1-phosphatidylinositol 4,5-bisphosphate phosphodiesterase gamma (PLCG1) in Gallus gallus [F1NN68]

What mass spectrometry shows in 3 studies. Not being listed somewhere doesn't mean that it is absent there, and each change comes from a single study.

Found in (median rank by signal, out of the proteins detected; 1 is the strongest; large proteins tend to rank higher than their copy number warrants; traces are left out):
chondrogenic micromass culture | no. 1800 of 5900 (1 study)
midbrain | no. 2200 of 5800 (1 study)
brain | no. 3700 of 6300 (1 study)

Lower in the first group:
day 15 vs day 1 of chondrogenic culture, in chondrogenic micromass cultures from chicken embryonic limb bud chondroprogenitor cells: 4× (n=3)